== Small nuclear ribonucleoprotein Sm D3 (SNRPD3), Equus caballus [A0A9L0SSG2] ==

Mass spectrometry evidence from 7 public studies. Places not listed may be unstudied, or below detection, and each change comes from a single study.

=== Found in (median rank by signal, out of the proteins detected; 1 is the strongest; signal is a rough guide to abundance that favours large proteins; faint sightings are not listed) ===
• articular cartilage: #420 of 3000 (1 study)
• endometrium: #370 of 2000 (1 study)
• superficial digital flexor tendon: #870 of 4600 (1 study)
• dental pulp: #420 of 880 (1 study)
• common digital extensor tendon: #880 of 3800 (1 study)
• deep digital flexor tendon: #910 of 3900 (1 study)
• myofibroblasts: #1100 of 3200 (1 study)
• left atrium: #1600 of 3800 (2 studies, 1600 to 1700)
• right atrium: #1800 of 3900 (2 studies, 1600 to 2100)
• right ventricle: #2100 of 4600 (1 study)
• left ventricle: #1800 of 3600 (2 studies, 1700 to 2000)